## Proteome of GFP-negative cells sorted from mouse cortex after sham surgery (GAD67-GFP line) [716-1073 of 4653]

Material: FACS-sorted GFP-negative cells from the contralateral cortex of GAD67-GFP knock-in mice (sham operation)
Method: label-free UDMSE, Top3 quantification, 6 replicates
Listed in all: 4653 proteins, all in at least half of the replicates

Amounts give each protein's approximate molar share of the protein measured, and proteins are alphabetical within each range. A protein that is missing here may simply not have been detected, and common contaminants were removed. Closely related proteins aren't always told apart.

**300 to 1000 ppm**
gene name	protein id
Acadvl	P50544
Acin1	Q9JIX8
Acly	Q91V92
Acta1	P68134
Adh5	P28474
Aldh7a1	Q9DBF1
Alpk2	Q91ZB0
Ap1b1	O35643
Ap2b1	Q9DBG3
Arpc2	Q9CVB6
As3mt	Q91WU5
Atp5f1d	Q9D3D9
Atp6v1a	P50516
Atp6v1b2	P62814
Atp6v1e2	Q9D593
Basp1	Q91XV3
Bcap31	Q61335
Bclaf1	Q8K019
Bdh1	Q80XN0
Bin2	D3Z6Q9
Cat	P24270
Ccdc88c	Q6VGS5
Cct3	P80318
Cct4	P80315
Celsr1	O35161
Cgnl1	Q6AW69
Chtop	Q9CY57
Cit	P49025
Ckap5	A2AGT5
Cmpk1	Q9DBP5
Cndp2	Q9D1A2
Cnpy2	Q9QXT0
Col6a4	A2AX52
Col7a1	Q63870
Cops7b	Q8BV13
Coro1b	Q9WUM3
Cpsf1	Q9EPU4
Cttnbp2	B9EJA2
Dazap1	Q9JII5
Dcps	Q9DAR7
Ddx42	Q810A7
Decr1	Q9CQ62
Dhx15	O35286
Dmd	P11531
Dock10	Q8BZN6
Dpf2	Q61103
Dtna	Q9D2N4
Ech1	O35459
Ecpas	Q6PDI5
Eea1	Q8BL66
Eef1d	P57776
Eef1e1	Q9D1M4
Eif2s1	Q6ZWX6
Eif2s3x	Q9Z0N1
Eif3j2	Q66JS6
Eif4g3	Q80XI3
Emc2	Q9CRD2
Erh	P84089
Erp44	Q9D1Q6
Fhad1	A6PWD2
Fis1	Q9CQ92
Flnb	Q80X90
Fubp1	Q91WJ8
Fxr2	Q9WVR4
G3bp2	P97379
Ganab	Q8BHN3
Gemin5	Q8BX17
Glg1	Q61543
Gltp	Q9JL62
Gnaq	P21279
Gpd1	P13707
Gsn	P13020
Gspt2	Q149F3
Gsta4	P24472
H2bc3	Q64475
Hdgfl2	Q3UMU9
Hdgfl3	Q9JMG7
Hdlbp	Q8VDJ3
Helz2	E9QAM5
Hibadh	Q99L13
Hmgcl	P38060
Hsd17b10	O08756
Hsd17b4	P51660
Idh3g	P70404
Immt	Q8CAQ8
Kif5a	P33175
Kpna3	O35344
Lbr	Q3U9G9
Lpcat2	Q8BYI6
Lrrc9	Q8CDN9
Lsm3	P62311
Mtarc2	Q922Q1
Mtpn	P62774
Mtr	A6H5Y3
Naca	P70670
Nap1l1	P28656
Nat10	Q8K224
Ndufa13	Q9ERS2
Ndufs2	Q91WD5
Ndufs8	Q8K3J1
Nnt	Q61941
Nop58	Q6DFW4
Npc2	Q9Z0J0
Nsd1	O88491
Nsf	P46460
Ogdh	Q60597
Paics	Q9DCL9
Pdhb	Q9D051
Pfkm	P47857
Phb2	O35129
Phf5a	P83870
Ppp3ca	P63328
Ppp3cb	P48453
Ppp6r3	Q922D4
Prp4k	Q61136
Psma4	Q9R1P0
Psma6	Q9QUM9
Psmb3	Q9R1P1
Psmb7	P70195
Psmc2	P46471
Psmc5	P62196
Psmd6	Q99JI4
Ptbp3	Q8BHD7
Rab10	P61027
Rab2a	P53994
Raly	Q64012
Rapgef2	Q8CHG7
Rdx	P26043
Reep5	Q60870
Rhoa	Q9QUI0
Rpl13a	P19253
Rpl31	P62900
Rps26	P62855
Rps27l	Q6ZWY3
Rps9	Q6ZWN5
Ruvbl2	Q9WTM5
Sacs	Q9JLC8
Sae1	Q9R1T2
Septin11	Q8C1B7
Setbp1	Q9Z180
Slc7a5	Q9Z127
Smarca5	Q91ZW3
Smc5	Q8CG46
Snrpa1	P57784
Snrpb	P27048
Snrpb2	Q9CQI7
Snrpd2	P62317
Sos1	Q62245
Spag5	Q7TME2
Srsf10	Q9R0U0
Ssr4	Q62186
Suclg1	Q9WUM5
Suclg2	Q9Z2I8
Sytl4	Q9R0Q1
Tcea1	P10711
Tcp1	P11983
Tecr	Q9CY27
Tia1	P52912
Tm9sf2	P58021
Tmed9	Q99KF1
Tonsl	Q6NZL6
Trappc2l	Q9JME7
Tuba4a	P68368
Twf1	Q91YR1
Ube2l3	P68037
Ubl4a	P21126
Unc13c	Q8K0T7
Utp6	Q8VCY6
Vars1	Q9Z1Q9
Vps50	Q8CI71
Vwa5a	Q99KC8
Wnk3	Q80XP9

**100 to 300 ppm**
gene name	accession
Acsbg1	Q99PU5
Adamts18	Q4VC17
Adgrb1	Q3UHD1
Agps	Q8C0I1
Ak2	Q9WTP6
Akr1b1	P45376
Alb	P07724
Aldh9a1	Q9JLJ2
Ap3b2	Q9JME5
Arcn1	Q5XJY5
Arf5	P84084
Arhgef5	E9Q7D5
Arl3	Q9WUL7
Arsb	P50429
Atic	Q9CWJ9
Atp5f1e	P56382
Atp5mk	Q78IK2
Baz1b	Q9Z277
Bltp2	Q5SYL3
Btf3	Q64152
Btf3l4	Q9CQH7
Bub3	Q9WVA3
Cand1	Q6ZQ38
Capn2	O08529
Capza1	P47753
Cct5	P80316
Cct7	P80313
Cep250	Q60952
Cep290	Q6A078
Cirbp	P60824
Cltb	Q6IRU5
Cmas	Q99KK2
Cnbp	P53996
Cnn3	Q9DAW9
Col12a1	Q60847
Copb1	Q9JIF7
Copb2	O55029
Cox5b	P19536
Cpne7	Q0VE82
Cps1	Q8C196
Cse1l	Q9ERK4
Ctbp1	O88712
Ctss	O70370
Dad1	P61804
Dapk1	Q80YE7
Dctn2	Q99KJ8
Ddx1	Q91VR5
Dmxl2	Q8BPN8
Dock3	Q8CIQ7
Dpysl3	Q62188
Dsp	E9Q557
Dync1h1	Q9JHU4
Eftud2	O08810
Eif2s2	Q99L45
Eif3a	P23116
Eif3g	Q9Z1D1
Eif3h	Q91WK2
Eif4g1	Q6NZJ6
Eml4	Q3UMY5
Eprs1	Q8CGC7
Esd	Q9R0P3
Etf1	Q8BWY3
Fam162a	Q9D6U8
Fam98b	Q80VD1
Fkbp4	P30416
Gab2	Q9Z1S8
Glyr1	Q922P9
Golga4	Q91VW5
Gpr158	Q8C419
Gpx1	P11352
Gtf3c1	Q8K284
Hdac1	O09106
Hint1	P70349
Hivep2	Q3UHF7
Hkdc1	Q91W97
Hmcn1	D3YXG0
Hmgcs1	Q8JZK9
Hprt1	P00493
Hspa12b	Q9CZJ2
Impa1	O55023
Jarid2	Q62315
Kif5b	Q61768
Kirrel1	Q80W68
Klc1	O88447
L1td1	Q587J6
Lig3	P97386
Ltf	P08071
Luc7l3	Q5SUF2
Macroh2a2	Q8CCK0
Map3k21	Q8VDG6
Mia3	Q8BI84
Mlec	Q6ZQI3
Mtap	Q9CQ65
Mtmr6	Q8VE11
Mtres1	Q9CQF4
Myh11	O08638
Myh6	Q02566
Myo5b	P21271
Myom1	Q62234
Nap1l4	Q78ZA7
Ndrg1	Q62433
Ndufa8	Q9DCJ5
Ndufa9	Q9DC69
Ndufb10	Q9DCS9
Ndufb5	Q9CQH3
Ndufb6	Q3UIU2
Ndufs4	Q9CXZ1
Necap2	Q9D1J1
Nherf1	P70441
Nme1	P15532
Nomo1	Q6GQT9
Nsfl1c	Q9CZ44
Nudt4	Q8R2U6
Nup107	Q8BH74
Osbpl1a	Q91XL9
Oxsr1	Q6P9R2
Pak2	Q8CIN4
Pdcd6ip	Q9WU78
Pdha1	P35486
Pdxk	Q8K183
Plcb2	A3KGF7
Plek	Q9JHK5
Pola2	P33611
Prmt1	Q9JIF0
Prr12	E9PYL2
Psd3	Q2PFD7
Psmb4	P99026
Psmd4	O35226
Psme4	Q5SSW2
Ptpa	P58389
Puf60	Q3UEB3
Pygm	Q9WUB3
Rab18	P35293
Ranbp1	P34022
Ranbp3	Q9CT10
Rbm25	B2RY56
Rnf213	E9Q555
Rp1l1	Q8CGM2
Rpl15	Q9CZM2
Rpl34	Q9D1R9
Rpl36a	P83882
Rps14	P62264
Rps15a	P62245
Rps2	P25444
S100a13	P97352
Sec13	Q9D1M0
Sec22b	O08547
Septin6	Q9R1T4
Septin8	Q8CHH9
Sf1	Q64213
Sf3b3	Q921M3
Sf3b6	P59708
Sirt2	Q8VDQ8
Smap	Q9R0P4
Smu1	Q3UKJ7
Snrnp200	Q6P4T2
Snrpe	P62305
Snw1	Q9CSN1
Sphkap	Q6NSW3
Sqor	Q9R112
Stambp	Q9CQ26
Stx7	O70439
Supt16h	Q920B9
Tanc1	Q0VGY8
Tax1bp3	Q9DBG9
Tceal5	Q8CCT4
Tmed2	Q9R0Q3
Top1mt	Q8R4U6
Trappc10	Q3TLI0
Tsn	Q62348
Ttc27	Q8CD92
Tufm	Q8BFR5
Txnl1	Q8CDN6
U2af1	Q9D883
U2surp	Q6NV83
Ube2i	P63280
Ubtf	P25976
Ugt8	Q64676
Uqcrh	P99028
Usp5	P56399
Vapa	Q9WV55
Vps13a	Q5H8C4
Xpo1	Q6P5F9
Zfr	O88532
Znf326	O88291
Znf638	Q61464